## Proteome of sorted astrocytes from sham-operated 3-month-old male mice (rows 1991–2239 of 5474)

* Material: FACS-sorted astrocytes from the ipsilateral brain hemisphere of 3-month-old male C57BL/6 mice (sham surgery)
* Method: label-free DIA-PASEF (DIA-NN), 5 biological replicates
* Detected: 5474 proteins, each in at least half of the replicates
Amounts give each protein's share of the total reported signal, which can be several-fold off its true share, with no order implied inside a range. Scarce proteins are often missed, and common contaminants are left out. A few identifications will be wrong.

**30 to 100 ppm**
{"symbol": "Abcd1", "name": "ATP-binding cassette sub-family D member 1"}
{"symbol": "Abhd3", "name": "Phospholipase ABHD3"}
{"symbol": "Acbd3", "name": "Golgi resident protein GCP60"}
{"symbol": "Agt", "name": "Angiotensinogen"}
{"symbol": "Ampd3", "name": "AMP deaminase 3"}
{"symbol": "Anxa4", "name": "Annexin A4"}
{"symbol": "Apip", "name": "Methylthioribulose-1-phosphate dehydratase"}
{"symbol": "App", "name": "Amyloid-beta precursor protein"}
{"symbol": "Appl1", "name": "DCC-interacting protein 13-alpha"}
{"symbol": "Arf6", "name": "ADP-ribosylation factor 6"}
{"symbol": "Arvcf", "name": "Splicing regulator ARVCF"}
{"symbol": "Atl3", "name": "Atlastin-3"}
{"symbol": "Atp6ap2", "name": "Renin receptor"}
{"symbol": "B4gat1", "name": "Beta-1,4-glucuronyltransferase 1"}
{"symbol": "Bag3", "name": "BAG family molecular chaperone regulator 3"}
{"symbol": "Bnip1", "name": "Vesicle transport protein SEC20"}
{"symbol": "Bola2", "name": "BolA-like protein 2"}
{"symbol": "Ca8", "name": "Carbonic anhydrase-related protein"}
{"symbol": "Calb1", "name": "Calbindin"}
{"symbol": "Capn1", "name": "Calpain-1 catalytic subunit"}
{"symbol": "Caskin1", "name": "Caskin-1"}
{"symbol": "Casq2", "name": "Calsequestrin-2"}
{"symbol": "Cavin1", "name": "Caveolae-associated protein 1"}
{"symbol": "Cbr4", "name": "3-oxoacyl-[acyl-carrier-protein] reductase"}
{"symbol": "Ccdc124", "name": "Coiled-coil domain-containing protein 124"}
{"symbol": "Cd47", "name": "Leukocyte surface antigen CD47"}
{"symbol": "Cdk5rap3", "name": "CDK5 regulatory subunit-associated protein 3"}
{"symbol": "Cetn2", "name": "Centrin-2"}
{"symbol": "Cfdp1", "name": "Craniofacial development protein 1"}
{"symbol": "Champ1", "name": "Chromosome alignment-maintaining phosphoprotein 1"}
{"symbol": "Clip1", "name": "CAP-Gly domain-containing linker protein 1"}
{"symbol": "Clip2", "name": "CAP-Gly domain-containing linker protein 2"}
{"symbol": "Coa7", "name": "Cytochrome c oxidase assembly factor 7"}
{"symbol": "Commd6", "name": "COMM domain-containing protein 6"}
{"symbol": "Coq3", "name": "Ubiquinone biosynthesis O-methyltransferase, mitochondrial"}
{"symbol": "Coro1c", "name": "Coronin-1C"}
{"symbol": "Cpd", "name": "Carboxypeptidase D"}
{"symbol": "Cpsf3", "name": "Cleavage and polyadenylation specificity factor subunit 3"}
{"symbol": "Crmp1", "name": "Dihydropyrimidinase-related protein 1"}
{"symbol": "Ctnna1", "name": "Catenin alpha-1"}
{"symbol": "Ctnnbl1", "name": "Beta-catenin-like protein 1"}
{"symbol": "Cyp20a1", "name": "Cytochrome P450 20A1"}
{"symbol": "Dctn5", "name": "Dynactin subunit 5"}
{"symbol": "Ddx42", "name": "ATP-dependent RNA helicase DDX42"}
{"symbol": "Dhrs7b", "name": "Dehydrogenase/reductase SDR family member 7B"}
{"symbol": "Dlg1", "name": "Disks large homolog 1"}
{"symbol": "Dnah5", "name": "Dynein axonemal heavy chain 5"}
{"symbol": "Dnajb1", "name": "DnaJ homolog subfamily B member 1"}
{"symbol": "Dnajb12", "name": "DnaJ homolog subfamily B member 12"}
{"symbol": "Dnajc24", "name": "DnaJ homolog subfamily C member 24"}
{"symbol": "Dnm1", "name": "Dynamin-1"}
{"symbol": "Dnttip2", "name": "Deoxynucleotidyltransferase terminal-interacting protein 2"}
{"symbol": "Drg2", "name": "Developmentally-regulated GTP-binding protein 2"}
{"symbol": "Dtymk", "name": "Thymidylate kinase"}
{"symbol": "Dynlrb2", "name": "Dynein light chain roadblock-type 2"}
{"symbol": "Egfr", "name": "Epidermal growth factor receptor"}
{"symbol": "Ehd1", "name": "EH domain-containing protein 1"}
{"symbol": "Eif3a", "name": "Eukaryotic translation initiation factor 3 subunit A"}
{"symbol": "Eif3e", "name": "Eukaryotic translation initiation factor 3 subunit E"}
{"symbol": "Eif4g2", "name": "Eukaryotic translation initiation factor 4 gamma 2"}
{"symbol": "Elmo2", "name": "Engulfment and cell motility protein 2"}
{"symbol": "Enpp5", "name": "Ectonucleotide pyrophosphatase/phosphodiesterase family member 5"}
{"symbol": "Enpp6", "name": "Glycerophosphocholine cholinephosphodiesterase ENPP6"}
{"symbol": "Eogt", "name": "EGF domain-specific O-linked N-acetylglucosamine transferase"}
{"symbol": "Ergic1", "name": "Endoplasmic reticulum-Golgi intermediate compartment protein 1"}
{"symbol": "Ero1a", "name": "ERO1-like protein alpha"}
{"symbol": "Fam136a", "name": "Protein FAM136A"}
{"symbol": "Fam169a", "name": "Soluble lamin-associated protein of 75 kDa"}
{"symbol": "Farsb", "name": "Phenylalanine--tRNA ligase beta subunit"}
{"symbol": "Folh1", "name": "Glutamate carboxypeptidase 2"}
{"symbol": "Fundc2", "name": "FUN14 domain-containing protein 2"}
{"symbol": "Fut8", "name": "Alpha-(1,6)-fucosyltransferase"}
{"symbol": "Gabra2", "name": "Gamma-aminobutyric acid receptor subunit alpha-2"}
{"symbol": "Galc", "name": "Galactocerebrosidase"}
{"symbol": "Galk1", "name": "Galactokinase"}
{"symbol": "Gapvd1", "name": "GTPase-activating protein and VPS9 domain-containing protein 1"}
{"symbol": "Gbe1", "name": "1,4-alpha-glucan-branching enzyme"}
{"symbol": "Gfm1", "name": "Elongation factor G, mitochondrial"}
{"symbol": "Ggact", "name": "Gamma-glutamylaminecyclotransferase"}
{"symbol": "Gid8", "name": "Glucose-induced degradation protein 8 homolog"}
{"symbol": "Glipr2", "name": "Golgi-associated plant pathogenesis-related protein 1"}
{"symbol": "Golph3", "name": "Golgi phosphoprotein 3"}
{"symbol": "Gstt1", "name": "Glutathione S-transferase theta-1"}
{"symbol": "Hgs", "name": "Hepatocyte growth factor-regulated tyrosine kinase substrate"}
{"symbol": "Hip1r", "name": "Huntingtin-interacting protein 1-related protein"}
{"symbol": "Hmbox1", "name": "Homeobox-containing protein 1"}
{"symbol": "Hmgn5", "name": "High mobility group nucleosome-binding domain-containing protein 5"}
{"symbol": "Hs1bp3", "name": "HCLS1-binding protein 3"}
{"symbol": "Igbp1", "name": "Immunoglobulin-binding protein 1"}
{"symbol": "Ik", "name": "Protein Red"}
{"symbol": "Isyna1", "name": "Inositol-3-phosphate synthase 1"}
{"symbol": "Itga7", "name": "Integrin alpha-7"}
{"symbol": "Itgb6", "name": "Integrin beta-6"}
{"symbol": "Kars1", "name": "Lysine--tRNA ligase"}
{"symbol": "Kpna6", "name": "Importin subunit alpha-7"}
{"symbol": "L2hgdh", "name": "L-2-hydroxyglutarate dehydrogenase, mitochondrial"}
{"symbol": "Larp4", "name": "La-related protein 4"}
{"symbol": "Lpcat3", "name": "Lysophospholipid acyltransferase 5"}
{"symbol": "Lrp1b", "name": "Low-density lipoprotein receptor-related protein 1B"}
{"symbol": "Lrrc57", "name": "Leucine-rich repeat-containing protein 57"}
{"symbol": "Lrrc8a", "name": "Volume-regulated anion channel subunit LRRC8A"}
{"symbol": "Lsm4", "name": "U6 snRNA-associated Sm-like protein LSm4"}
{"symbol": "Lss", "name": "Lanosterol synthase"}
{"symbol": "M6pr", "name": "Cation-dependent mannose-6-phosphate receptor"}
{"symbol": "Mad2l1", "name": "Mitotic spindle assembly checkpoint protein MAD2A"}
{"symbol": "Man2b1", "name": "Lysosomal alpha-mannosidase"}
{"symbol": "Map1s", "name": "Microtubule-associated protein 1S"}
{"symbol": "Map6d1", "name": "MAP6 domain-containing protein 1"}
{"symbol": "Map7", "name": "Ensconsin"}
{"symbol": "Mboat2", "name": "Membrane-bound glycerophospholipid O-acyltransferase 2"}
{"symbol": "Mcm3ap", "name": "Germinal-center associated nuclear protein"}
{"symbol": "Mcrip1", "name": "Mapk-regulated corepressor-interacting protein 1"}
{"symbol": "Mcts1", "name": "Malignant T-cell-amplified sequence 1"}
{"symbol": "Metap2", "name": "Methionine aminopeptidase 2"}
{"symbol": "Mia3", "name": "Transport and Golgi organization protein 1 homolog"}
{"symbol": "Micos10", "name": "MICOS complex subunit Mic10"}
{"symbol": "Mlf2", "name": "Myeloid leukemia factor 2"}
{"symbol": "Mmgt1", "name": "ER membrane protein complex subunit 5"}
{"symbol": "Mpc2", "name": "Mitochondrial pyruvate carrier 2"}
{"symbol": "Mrpl45", "name": "Large ribosomal subunit protein mL45"}
{"symbol": "Mrpl58", "name": "Large ribosomal subunit protein mL62"}
{"symbol": "Mrps22", "name": "Small ribosomal subunit protein mS22"}
{"symbol": "Mtfr1l", "name": "Mitochondrial fission regulator 1-like"}
{"symbol": "Myh11", "name": "Myosin-11"}
{"symbol": "Mzt1", "name": "Mitotic-spindle organizing protein 1"}
{"symbol": "Nae1", "name": "NEDD8-activating enzyme E1 regulatory subunit"}
{"symbol": "Ncam2", "name": "Neural cell adhesion molecule 2"}
{"symbol": "Nckap1", "name": "Nck-associated protein 1"}
{"symbol": "Ncln", "name": "BOS complex subunit NCLN"}
{"symbol": "Nde1", "name": "Nuclear distribution protein nudE homolog 1"}
{"symbol": "Ndrg3", "name": "Protein NDRG3"}
{"symbol": "Ndufa3", "name": "NADH dehydrogenase [ubiquinone] 1 alpha subcomplex subunit 3"}
{"symbol": "Ndufaf7", "name": "Protein arginine methyltransferase NDUFAF7, mitochondrial"}
{"symbol": "Ndufb2", "name": "NADH dehydrogenase [ubiquinone] 1 beta subcomplex subunit 2, mitochondrial"}
{"symbol": "Npc1", "name": "NPC intracellular cholesterol transporter 1"}
{"symbol": "Nploc4", "name": "Nuclear protein localization protein 4 homolog"}
{"symbol": "Nrxn1", "name": "Neurexin-1"}
{"symbol": "Nudcd3", "name": "NudC domain-containing protein 3"}
{"symbol": "Nudt13", "name": "NAD(P)H pyrophosphatase NUDT13, mitochondrial"}
{"symbol": "Nup155", "name": "Nuclear pore complex protein Nup155"}
{"symbol": "Nup205", "name": "Nucleoporin 205"}
{"symbol": "Ola1", "name": "Obg-like ATPase 1"}
{"symbol": "Omg", "name": "Oligodendrocyte-myelin glycoprotein"}
{"symbol": "Osbpl1a", "name": "Oxysterol-binding protein-related protein 1"}
{"symbol": "Oxr1", "name": "Oxidation resistance protein 1"}
{"symbol": "P33monox", "name": "Putative monooxygenase p33MONOX"}
{"symbol": "Pacsin1", "name": "Protein kinase C and casein kinase substrate in neurons protein 1"}
{"symbol": "Pak1", "name": "Serine/threonine-protein kinase PAK 1"}
{"symbol": "Pakap", "name": "PALM2-AKAP2 fusion protein"}
{"symbol": "Parva", "name": "Alpha-parvin"}
{"symbol": "Pcbd2", "name": "Pterin-4-alpha-carbinolamine dehydratase 2"}
{"symbol": "Pdxdc1", "name": "Pyridoxal-dependent decarboxylase domain-containing protein 1"}
{"symbol": "Pdxp", "name": "Chronophin"}
{"symbol": "Pepd", "name": "Xaa-Pro dipeptidase"}
{"symbol": "Pex14", "name": "Peroxisomal membrane protein PEX14"}
{"symbol": "Pex19", "name": "Peroxisomal biogenesis factor 19"}
{"symbol": "Pgm2", "name": "Phosphopentomutase"}
{"symbol": "Pin1", "name": "Peptidyl-prolyl cis-trans isomerase NIMA-interacting 1"}
{"symbol": "Pmm2", "name": "Phosphomannomutase 2"}
{"symbol": "Pnn", "name": "Pinin"}
{"symbol": "Poldip2", "name": "Polymerase delta-interacting protein 2"}
{"symbol": "Polr2a", "name": "DNA-directed RNA polymerase II subunit RPB1"}
{"symbol": "Polr2d", "name": "DNA-directed RNA polymerase II subunit RPB4"}
{"symbol": "Polr2h", "name": "DNA-directed RNA polymerases I, II, and III subunit RPABC3"}
{"symbol": "Pou3f3", "name": "POU domain, class 3, transcription factor 3"}
{"symbol": "Ppig", "name": "Peptidyl-prolyl cis-trans isomerase G"}
{"symbol": "Ppm1b", "name": "Protein phosphatase 1B"}
{"symbol": "Ppp1r9b", "name": "Neurabin-2"}
{"symbol": "Prex1", "name": "Phosphatidylinositol 3,4,5-trisphosphate-dependent Rac exchanger 1 protein"}
{"symbol": "Prmt1", "name": "Protein arginine N-methyltransferase 1"}
{"symbol": "Prrc1", "name": "Protein PRRC1"}
{"symbol": "Psme2", "name": "Proteasome activator complex subunit 2"}
{"symbol": "Psme3", "name": "Proteasome activator complex subunit 3"}
{"symbol": "Ptgs1", "name": "Prostaglandin G/H synthase 1"}
{"symbol": "Pts", "name": "6-pyruvoyl tetrahydrobiopterin synthase"}
{"symbol": "Rab3a", "name": "Ras-related protein Rab-3A"}
{"symbol": "Rab3b", "name": "Ras-related protein Rab-3B"}
{"symbol": "Rab6b", "name": "Ras-related protein Rab-6B"}
{"symbol": "Rad21", "name": "Double-strand-break repair protein rad21 homolog"}
{"symbol": "Rae1", "name": "mRNA export factor"}
{"symbol": "Rbm12", "name": "RNA-binding protein 12"}
{"symbol": "Rcor3", "name": "REST corepressor 3"}
{"symbol": "Rdh11", "name": "Retinol dehydrogenase 11"}
{"symbol": "Rgs6", "name": "Regulator of G-protein signaling 6"}
{"symbol": "Rigi", "name": "Antiviral innate immune response receptor RIG-I"}
{"symbol": "Rpa1", "name": "Replication protein A 70 kDa DNA-binding subunit"}
{"symbol": "Rpl5", "name": "Large ribosomal subunit protein uL18"}
{"symbol": "Rprd1a", "name": "Regulation of nuclear pre-mRNA domain-containing protein 1A"}
{"symbol": "Rps24", "name": "Small ribosomal subunit protein eS24"}
{"symbol": "Rps5", "name": "Small ribosomal subunit protein uS7"}
{"symbol": "Rufy3", "name": "Protein RUFY3"}
{"symbol": "S100a4", "name": "Protein S100-A4"}
{"symbol": "Samhd1", "name": "Deoxynucleoside triphosphate triphosphohydrolase SAMHD1"}
{"symbol": "Scamp1", "name": "Secretory carrier-associated membrane protein 1"}
{"symbol": "Scly", "name": "Selenocysteine lyase"}
{"symbol": "Scrn2", "name": "Secernin-2"}
{"symbol": "Seh1l", "name": "Nucleoporin SEH1"}
{"symbol": "Selenof", "name": "Selenoprotein F"}
{"symbol": "Selenom", "name": "Selenoprotein M"}
{"symbol": "Serpinb5", "name": "Serpin B5"}
{"symbol": "Serpini1", "name": "Neuroserpin"}
{"symbol": "Sh3kbp1", "name": "SH3 domain-containing kinase-binding protein 1"}
{"symbol": "Sin3a", "name": "Paired amphipathic helix protein Sin3a"}
{"symbol": "Sirt5", "name": "NAD-dependent protein deacylase sirtuin-5, mitochondrial"}
{"symbol": "Smap", "name": "Small acidic protein"}
{"symbol": "Smndc1", "name": "Survival of motor neuron-related-splicing factor 30"}
{"symbol": "Smpd1", "name": "Sphingomyelin phosphodiesterase"}
{"symbol": "Snap25", "name": "Synaptosomal-associated protein 25"}
{"symbol": "Snap91", "name": "Clathrin coat assembly protein AP180"}
{"symbol": "Snx2", "name": "Sorting nexin-2"}
{"symbol": "Sorl1", "name": "Sortilin-related receptor"}
{"symbol": "Spryd7", "name": "SPRY domain-containing protein 7"}
{"symbol": "Srek1", "name": "Splicing regulatory glutamine/lysine-rich protein 1"}
{"symbol": "Srprb", "name": "Signal recognition particle receptor subunit beta"}
{"symbol": "Ssbp2", "name": "Single-stranded DNA-binding protein 2"}
{"symbol": "Stt3a", "name": "Dolichyl-diphosphooligosaccharide--protein glycosyltransferase subunit STT3A"}
{"symbol": "Stxbp3", "name": "Syntaxin-binding protein 3"}
{"symbol": "Stxbp6", "name": "Syntaxin-binding protein 6"}
{"symbol": "Taco1", "name": "Translational activator of cytochrome c oxidase 1"}
{"symbol": "Tcea1", "name": "Transcription elongation factor A protein 1"}
{"symbol": "Tcerg1", "name": "Transcription elongation regulator 1"}
{"symbol": "Tcof1", "name": "Treacle protein"}
{"symbol": "Tdrkh", "name": "Tudor and KH domain-containing protein"}
{"symbol": "Thoc7", "name": "THO complex subunit 7 homolog"}
{"symbol": "Timm21", "name": "Mitochondrial import inner membrane translocase subunit Tim21"}
{"symbol": "Tmf1", "name": "TATA element modulatory factor"}
{"symbol": "Tmod3", "name": "Tropomodulin-3"}
{"symbol": "Top2b", "name": "DNA topoisomerase 2-beta"}
{"symbol": "Trnt1", "name": "CCA tRNA nucleotidyltransferase 1, mitochondrial"}
{"symbol": "Tsc22d3", "name": "TSC22 domain family protein 3"}
{"symbol": "Tsc22d4", "name": "TSC22 domain family protein 4"}
{"symbol": "Uba5", "name": "Ubiquitin-like modifier-activating enzyme 5"}
{"symbol": "Ubl4a", "name": "Ubiquitin-like protein 4A"}
{"symbol": "Uck1", "name": "Uridine-cytidine kinase 1"}
{"symbol": "Ufc1", "name": "Ubiquitin-fold modifier-conjugating enzyme 1"}
{"symbol": "Ufl1", "name": "E3 UFM1-protein ligase 1"}
{"symbol": "Uqcrh", "name": "Cytochrome b-c1 complex subunit 6, mitochondrial"}
{"symbol": "Vamp8", "name": "Vesicle-associated membrane protein 8"}
{"symbol": "Vps26b", "name": "Vacuolar protein sorting-associated protein 26B"}
{"symbol": "Vps52", "name": "Vacuolar protein sorting-associated protein 52 homolog"}
{"symbol": "Vti1b", "name": "Vesicle transport through interaction with t-SNAREs homolog 1B"}
{"symbol": "Vwa8", "name": "von Willebrand factor A domain-containing protein 8"}
{"symbol": "Wbp11", "name": "WW domain-binding protein 11"}
{"symbol": "Wnk1", "name": "Serine/threonine-protein kinase WNK1"}
{"symbol": "Wtap", "name": "Pre-mRNA-splicing regulator WTAP"}
{"symbol": "Wwc1", "name": "Protein KIBRA"}
{"symbol": "Xrn2", "name": "5'-3' exoribonuclease 2"}
{"symbol": "Ylpm1", "name": "YLP motif-containing protein 1"}
{"symbol": "Zeb1", "name": "Zinc finger E-box-binding homeobox 1"}